## QTRT1 (Queuine tRNA-ribosyltransferase catalytic subunit 1) in Homo sapiens (entries 1 to 290 of 580)

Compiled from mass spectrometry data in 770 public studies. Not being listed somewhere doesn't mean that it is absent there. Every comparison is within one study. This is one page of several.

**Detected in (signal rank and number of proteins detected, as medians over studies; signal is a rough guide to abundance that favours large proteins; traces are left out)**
high-grade glioma — #76 of 4600 (1 study)
Burkitt lymphoma tumor — #270 of 4900 (1 study)
NCI-H660 cells — #1100 of 9500 (1 study)
1321N1 cells — #1400 of 11000 (1 study)
choroid plexus organoids — #1100 of 6300 (1 study)
SW1463 cells — #1300 of 8600 (1 study)
DKFZ-BT40 cells — #1200 of 5600 (1 study)
exocrine pancreas — #1300 of 5800 (2 studies, 1300 to 1400)
neural stem cells — #1700 of 8400 (2 studies, 1600 to 1800)
H1299 cells — #1600 of 7300 (3 studies, 1400 to 2800)
PSN1 cells — #1700 of 8900 (1 study)
MD55A3 cells — #1600 of 7700 (1 study)
CD8+ T cells — #1000 of 2900 (1 study)
OPM-2 cells — #1700 of 8100 (1 study)
B-ALL cells — #800 of 1800 (1 study)
patient-derived tumoroids — #1600 of 6600 (1 study)
intestine — #990 of 2600 (1 study)
HL-60 cells — #1500 of 5400 (5 studies, 1100 to 2500)
SK-N-BE(2)-C cells — #1400 of 4700 (1 study)
HD-MB03 cells — #1300 of 4300 (2 studies, 1200 to 1400)
HEK293 Flp-In cells — #1800 of 8400 (1 study)
QBI-293 cells — #1700 of 7000 (1 study)
MUTZ-3 cells — #1300 of 4200 (1 study)
jejunal enteroids — #1700 of 6700 (1 study)
LNCaP cells — #1700 of 6300 (5 studies, 1400 to 4200)
prostate tumor orthograft (Homo sapiens with Mus musculus) — #1100 of 3000 (1 study)
medulloblastoma — #1900 of 7700 (2 studies, 1700 to 2000)
LP-1 cells — #1900 of 8100 (1 study)
LS174T cells — #1700 of 6000 (1 study)
OVSAHO cells — #1500 of 5000 (1 study)
MDA-MB-435 cells — #980 of 2000 (1 study)
H441 cells — #1900 of 7700 (2 studies, 1900 to 2000)
skin tumor — #1800 of 6500 (1 study)
SK-N-BE(2) cells — #1800 of 6600 (2 studies)
iPSC-derived midbrain progenitor cells — #1800 of 6700 (1 study)
Flp-In 293 cells — #2000 of 7700 (1 study)
SK-MEL-147 cells — #2000 of 8000 (1 study)
lung adenocarcinoma cells — #1900 of 7100 (2 studies, 1000 to 2800)
HEK293A cells — #1500 of 4400 (1 study)
NCI-H1975 cells — #1700 of 5500 (2 studies, 1600 to 1700)
medulloblastoma tumor — #2100 of 8300 (1 study)
IGROV1 cells — #1600 of 5200 (1 study)
EA.hy926 cells — #2000 of 7900 (2 studies, 1700 to 2300)
coronary artery endothelial cells — #1600 of 4800 (2 studies, 1400 to 1800)
U1 cells (Homo sapiens with Human immunodeficiency virus 1) — #1900 of 6400 (1 study)
22Rv1 cells — #1700 of 5600 (6 studies, 1200 to 3500)
EGI-1 cells — #1800 of 5800 (1 study)
trophectoderm-like cells — #2200 of 8600 (1 study)
KM12C cells — #1900 of 6800 (1 study)
SK-MEL-28 cells — #2500 of 11000 (1 study)
RD cells — #2100 of 7700 (2 studies, 1900 to 2200)
CHP-212 cells — #1000 of 1900 (1 study)
melanoma — #2000 of 7300 (3 studies, 1800 to 3500)
MM.1S cells — #2000 of 6800 (5 studies, 1500 to 4100)
PC-3 cells — #1900 of 6400 (9 studies, middle half 1700 to 2400)
pancreatic stellate cells — #1600 of 4200 (1 study)
HT-29 cells — #2300 of 9100 (3 studies, 2000 to 3700)
NCM460 cells — #900 of 1300 (1 study)
aortic endothelial cells — #2300 of 8600 (1 study)
cervical squamous cell carcinoma cells — #2000 of 6300 (1 study)
Ewing sarcoma xenograft tumors (Homo sapiens with Mus musculus) — #1800 of 5600 (1 study)
iPSC-derived cardiomyocyte differentiation culture — #1600 of 4400 (1 study)
prostate cancer organoids — #2100 of 7100 (1 study)
tumor — #2000 of 6200 (1 study)
NCI-H2030 cells — #2000 of 6200 (1 study)
brain endothelial cells — #2300 of 8500 (1 study)
Ewing sarcoma cells — #2200 of 7300 (1 study)
TEX cells — #2100 of 6800 (1 study)
HEK293 cells — #2100 of 6700 (38 studies, middle half 1600 to 3000)
Flp-In T-REx 293 cells — #2300 of 8300 (1 study)
SW480 cells — #2200 of 7400 (6 studies, 1700 to 3300)
SUIT-2.028 cells — #1100 of 1700 (1 study)
KM12SM cells — #2100 of 6700 (1 study)
VL-17A cells — #2000 of 6100 (1 study)
T24 cells — #1700 of 4400 (4 studies, 110 to 2500)
NB1 cells — #2400 of 8300 (2 studies, 2100 to 2600)
granulosa cells — #2000 of 5700 (1 study)
SK-MEL-2 cells — #2100 of 6600 (1 study)
LS180 cells — #2700 of 11000 (1 study)
NT2-D1 cells — #1800 of 4800 (1 study)
H460 cells — #2200 of 6500 (1 study)
glioblastoma cells — #2300 of 7200 (3 studies, 1700 to 3800)
Jurkat cells — #2200 of 6700 (12 studies, middle half 1800 to 2900)
lung endothelial cells — #2500 of 8500 (1 study)
neural progenitor cells — #2200 of 6500 (4 studies, 1100 to 3400)
MEG-01 cells — #2300 of 7300 (2 studies, 1700 to 2900)
chronic lymphocytic leukemia cells — #1700 of 4000 (2 studies, 1000 to 2400)
RPMI-8226 cells — #2100 of 6200 (2 studies, 1400 to 2800)
HepG2 cells — #2100 of 5800 (19 studies, middle half 1800 to 2600)
mammary xenograft tumor (Homo sapiens with Mus musculus) — #2400 of 8100 (1 study)
cerebral organoids — #2200 of 6500 (6 studies, 1400 to 3700)
U251 cells — #2200 of 6600 (2 studies, 1400 to 3000)
DLD-1 cells — #2400 of 7800 (4 studies, 2100 to 2500)
intrahepatic cholangiocarcinoma cell lines — #1400 of 2700 (1 study)
BE(2)-C cells — #2000 of 5400 (2 studies, 1800 to 2200)
kidney endothelial cells — #2500 of 8500 (1 study)
breast tumor — #1800 of 4400 (4 studies, 1100 to 2400)
A431 cells — #2400 of 7900 (3 studies, 2300 to 3800)
CD4+ T cells — #2400 of 7700 (2 studies, 2100 to 2800)
1BR3-hTERT cells — #2400 of 7400 (1 study)
Panc-1 cells — #2200 of 6200 (6 studies, 1400 to 2600)
SK-N-BE(2) cells (Homo sapiens with Human alphaherpesvirus 3) — #2100 of 5600 (1 study)
Patu-T cells — #1500 of 2800 (1 study)
A375R cells — #2100 of 5600 (1 study)
A1847 cells — #1900 of 4400 (1 study)
A2780 cells — #2400 of 7300 (3 studies, 2100 to 2900)
BT-474 cells — #2200 of 6100 (3 studies, 1900 to 2800)
Merkel cell carcinoma xenograft tumor (Homo sapiens with Mus musculus) — #2900 of 11000 (1 study)
endothelial colony forming cells — #2600 of 8300 (1 study)
iPSC-derived microglia — #2300 of 6700 (2 studies, 1800 to 2900)
JeKo-1 cells — #2100 of 5500 (1 study)
Huh-7 Lunet cells — #1500 of 2700 (1 study)
epithelial cells — #1500 of 2900 (1 study)
pluripotent stem cells — #2100 of 5600 (1 study)
MV4-11 cells — #2300 of 6300 (6 studies, 1000 to 3100)
MOLM-13 cells — #2200 of 5800 (3 studies, 1500 to 3300)
A375 cells — #2200 of 6000 (13 studies, middle half 2000 to 2500)
imBMEP-A cells — #1700 of 3500 (1 study)
RCC4 cells — #2300 of 6300 (1 study)
T-REx-293 cells — #2400 of 7100 (2 studies, 1900 to 2900)
SUM159PT cells — #2300 of 6400 (3 studies, 2300 to 3400)
RKO cells — #2400 of 7000 (5 studies, 2100 to 3700)
RC-K8 cells — #2500 of 7800 (1 study)
liver endothelial cells — #2600 of 8400 (1 study)
U-87 MG cells — #2500 of 7400 (3 studies, 1800 to 2900)
HUVEC — #2500 of 7500 (4 studies, 1800 to 3200)
iPSC-derived astrocytes — #2400 of 6900 (2 studies, 1400 to 3500)
hematopoietic stem cells — #1700 of 3500 (1 study)
COR-L24 cells — #2700 of 8500 (1 study)
A673 cells — #2300 of 5900 (2 studies, 1900 to 2600)
LPS141 cells — #2400 of 6600 (1 study)
HAP1 cells — #2500 of 7100 (10 studies, middle half 2300 to 2700)
AML cells — #2300 of 5800 (4 studies, 1700 to 3100)
OCI-Ly1 cells — #2600 of 7900 (1 study)
articular chondrocytes — #2500 of 7200 (1 study)
KYSE-270 cells — #2700 of 8300 (1 study)
IMR-90 cells — #2600 of 7500 (1 study)
HepAD38 cells — #2000 of 4400 (1 study)
white matter — #2500 of 6900 (1 study)
SiHa cells (Homo sapiens with Human papillomavirus type 16) — #1900 of 3900 (1 study)
HMEC-1 cells — #1700 of 3300 (1 study)
HUVEC-CS cells — #2300 of 5900 (1 study)
JHOC-5 cells — #2500 of 6900 (2 studies, 2300 to 2700)
mobilized peripheral blood CD34+ cells — #2800 of 8300 (1 study)
pancreatic islets — #2300 of 5800 (2 studies, 2000 to 2600)
SK-OV-3 cells — #2100 of 4800 (3 studies, 2000 to 2700)
THP-1 cells — #2400 of 6000 (11 studies, middle half 2300 to 3100)
CD4+ CAR-T cells — #2200 of 5100 (1 study)
MIA PaCa-2 cells — #2300 of 5600 (10 studies, middle half 1900 to 2700)
MDA-MB-468 cells — #2500 of 6700 (3 studies, 2300 to 2700)
U2OS cells — #2400 of 6000 (14 studies, middle half 1900 to 3100)
SW620 cells — #2500 of 6800 (3 studies, 2000 to 3100)
liver metastasis — #2600 of 7000 (1 study)
iPS cells — #2600 of 7100 (2 studies, 2200 to 3000)
induced pluripotent stem cells — #2700 of 7700 (14 studies, middle half 1900 to 3600)
myotubes — #2100 of 4800 (1 study)
NCI-H929 cells — #2800 of 8500 (1 study)
cardiac endothelial cells — #2800 of 8400 (1 study)
DU145 cells — #2400 of 6200 (2 studies, 1400 to 3500)
RD cells (Homo sapiens with Enterovirus A71) — #1600 of 2600 (1 study)
MCF10A cells — #2600 of 7200 (5 studies, 2300 to 3600)
umbilical vein endothelial cells — #2400 of 5900 (3 studies, 2000 to 3600)
blood outgrowth endothelial cells — #2800 of 8300 (1 study)
rectal cancer — #2000 of 4000 (1 study)
CHLA-266 cells — #1600 of 2700 (1 study)
jejunal mucosa — #2500 of 6400 (1 study)
LM3 cells — #2300 of 5300 (1 study)
adrenal gland — #2600 of 6900 (2 studies, 1900 to 3300)
OECM-1 cells — #2600 of 6700 (1 study)
primary hepatocytes — #2300 of 5400 (2 studies, 2300 to 2400)
lymphoma cell lines — #3000 of 9100 (1 study)
HEK293T cells — #2400 of 5600 (37 studies, middle half 2000 to 3000)
DAOY cells — #2400 of 5900 (2 studies, 1800 to 3000)
SCaBER cells — #2300 of 5400 (1 study)
kidney tubules — #2200 of 5000 (1 study)
neuroblastoma cells — #1600 of 2700 (2 studies, 1000 to 2300)
A-498 cells — #2700 of 7400 (1 study)
SCC13 cells — #2100 of 4400 (1 study)
low-grade serous ovarian cancer cells — #1900 of 3400 (1 study)
colorectal tumor — #2900 of 8000 (2 studies, 2800 to 2900)
SKOV3-IP1 cells — #2500 of 6300 (1 study)
JJN-3 cells — #2900 of 8400 (1 study)
U937 cells — #2400 of 5400 (6 studies, 740 to 4300)
T2 cells — #2200 of 4700 (1 study)
NCI-H23 cells — #2400 of 5400 (2 studies, 1300 to 3400)
bladder cancer cell lines — #2300 of 4900 (1 study)
T cells — #2200 of 4400 (3 studies, 1900 to 2700)
prostate cancer cells — #3000 of 8400 (2 studies, 1600 to 4400)
H4 cells — #2300 of 5100 (1 study)
iPSC-derived dopaminergic neurons — #3100 of 8800 (1 study)
MCF-7 cells — #2600 of 6400 (19 studies, middle half 2200 to 3200)
HFFF2 cells (Homo sapiens with Human betaherpesvirus 5) — #2700 of 6800 (1 study)
CD34+ hematopoietic stem/progenitor cells — #2700 of 7000 (1 study)
urothelial cells — #2900 of 7500 (1 study)
NIH:OVCAR-3 cells — #2300 of 4900 (1 study)
AC16 cells — #2700 of 6500 (2 studies, 1700 to 3600)
urothelial cells (Homo sapiens with BK polyomavirus) — #2900 of 7500 (1 study)
ES-2 cells — #2300 of 4800 (1 study)
IMR-32 cells — #1900 of 3200 (1 study)
melanoma tumor — #1800 of 2700 (1 study)
KMS-34 cells — #2300 of 4700 (1 study)
TT cells — #3100 of 8100 (1 study)
BT-549 cells — #2400 of 4800 (3 studies, 2000 to 3000)
K562 cells — #2700 of 6200 (18 studies, middle half 2200 to 3500)
A549 cells (Homo sapiens with Influenza B virus) — #2500 of 5300 (1 study)
Ramos cells — #2800 of 6600 (3 studies, 1600 to 3800)
iPSC-derived endothelial cells — #2800 of 6700 (1 study)
LX-2 cells — #2900 of 7300 (2 studies, 2400 to 3400)
MelJuSo cells — #2400 of 5000 (2 studies, 2200 to 2700)
temporal artery — #2200 of 4200 (1 study)
renal proximal tubular epithelial cells — #3000 of 7500 (1 study)
iPSC-derived cardiomyocytes — #2800 of 6500 (3 studies, 2700 to 3900)
leukemic stem/progenitor cells — #3100 of 7800 (1 study)
endometrium — #2200 of 4000 (1 study)
renal proximal tubular epithelial cells (Homo sapiens with BK polyomavirus) — #3000 of 7500 (1 study)
MNT-1 cells — #2600 of 5800 (2 studies, 2400 to 2900)
Panc 10.05 cells — #2600 of 5500 (1 study)
brain — #2600 of 5500 (2 studies, 2500 to 2700)
2102Ep cells — #2000 of 3200 (1 study)
skin fibroblasts — #2500 of 5000 (4 studies, 74 to 2900)
MDA-MB-231 cells — #2600 of 5700 (19 studies, middle half 2400 to 2900)
HFFF-TERT fibroblasts (Homo sapiens with Human betaherpesvirus 5) — #2900 of 7000 (2 studies, 2500 to 3400)
H9 embryonic stem cells — #2400 of 4600 (1 study)
cancer cell lines — #3000 of 6900 (2 studies, 2000 to 3900)
keratinocytes — #2300 of 4200 (4 studies, 1700 to 2600)
HCCLM3 cells — #2700 of 5800 (1 study)
iPSC-derived neurons — #2900 of 6900 (5 studies, 2400 to 4100)
pancreatic neuroendocrine neoplasm — #3000 of 7000 (1 study)
SH-SY5Y cells — #3100 of 7500 (10 studies, middle half 2500 to 3800)
colorectal adenoma — #2600 of 5200 (2 studies, 2400 to 2800)
iPSC-derived macrophages — #3000 of 7200 (2 studies, 2800 to 3200)
mature monocyte-derived dendritic cells — #2200 of 3800 (1 study)
KURAMOCHI cells — #2600 of 5100 (1 study)
MEL202 R625G-DEG cells — #3200 of 7900 (1 study)
MO3.13 cells — #2000 of 3200 (1 study)
H226 cells — #2000 of 3100 (1 study)
fibroblasts (Homo sapiens with Murine respirovirus) — #3100 of 7300 (1 study)
differentiated neural progenitor cells — #2800 of 5900 (1 study)
stem cell-derived cardiomyocyte aggregates — #2300 of 4000 (1 study)
teratoma — #2100 of 3400 (1 study)
Ishikawa cells — #2700 of 5400 (2 studies)
giant cell tumor of bone cells — #3100 of 7000 (1 study)
cultured cancer cells — #3300 of 8300 (1 study)
CaOV3 cells — #2600 of 5000 (1 study)
HCT-15 cells — #2800 of 5900 (2 studies, 1800 to 3800)
colon organoids — #3200 of 7500 (1 study)
blastocyst — #2800 of 5800 (1 study)
neuroepithelial stem cells — #2100 of 3200 (1 study)
BJ-5ta cells — #3000 of 6400 (1 study)
Huh7 cells — #3200 of 7500 (8 studies, middle half 2600 to 4300)
HaCaT cells — #3100 of 7100 (4 studies, 2700 to 3800)
OE33 cells — #2700 of 5500 (1 study)
ovarian tumor — #3200 of 7300 (3 studies, 2400 to 3500)
fibroblasts (Homo sapiens with human cytomegalovirus) — #3000 of 6600 (1 study)
143B cells — #2500 of 4500 (1 study)
skin — #2600 of 5000 (4 studies, 2000 to 3000)
gingival fibroblasts (Homo sapiens with Human alphaherpesvirus 1) — #2700 of 5200 (1 study)
A431/CCKBR cells — #2200 of 3500 (1 study)
kidney — #3000 of 6400 (1 study)
differentiated neurons — #2100 of 3200 (1 study)
OCI-AML3 cells — #2500 of 4300 (3 studies, 2100 to 3600)
pancreatic duct-like organoids — #2600 of 5000 (2 studies, 2100 to 3200)
UT-7 cells — #2900 of 5900 (1 study)
lung — #3500 of 8800 (3 studies, 2400 to 4000)
N/TERT keratinocytes — #2600 of 4700 (1 study)
KG-1 cells — #2900 of 6000 (1 study)
brainstem organoids — #2100 of 3000 (1 study)
HCT116 cells — #3000 of 6100 (22 studies, middle half 2600 to 3200)
A549-ACE2 cells (Homo sapiens with Severe acute respiratory syndrome coronavirus 2) — #2900 of 5700 (2 studies, 2600 to 3100)
induced regulatory T cells — #2200 of 3500 (1 study)
KM12 cells — #3100 of 6700 (1 study)
AsPC-1 cells — #2800 of 5300 (2 studies, 2000 to 3600)
SaOS-2 cells — #3200 of 7000 (1 study)
OVCAR-3 cells — #3500 of 8700 (2 studies, 2300 to 4700)
T47D cells — #2800 of 5300 (2 studies, 2300 to 3300)
HMy2.C1R cells — #3300 of 7700 (1 study)
OV81.2 cells — #3200 of 7200 (1 study)
bone marrow plasma cells — #2700 of 4900 (2 studies, 2200 to 3200)
NB4 cells — #2700 of 4900 (2 studies, 2500 to 2800)
lung microvascular endothelial cells — #2600 of 4600 (1 study)
tumor pericytes — #2900 of 5600 (1 study)
BLM cells — #3400 of 7700 (1 study)
pancreas — #3000 of 6300 (2 studies, 2500 to 3600)
Calu-3 cells — #3300 of 7400 (2 studies, 2100 to 4500)
A549-ACE2 cells — #2900 of 5700 (2 studies, 2600 to 3200)
RPE1 cells — #2700 of 5100 (2 studies, 1700 to 3800)
peripheral blood AML blasts — #2900 of 5500 (1 study)
retinal pigment epithelium — #3300 of 7100 (1 study)
PLB-985 cells — #3000 of 5900 (1 study)
skin organoid epidermis — #3200 of 7100 (1 study)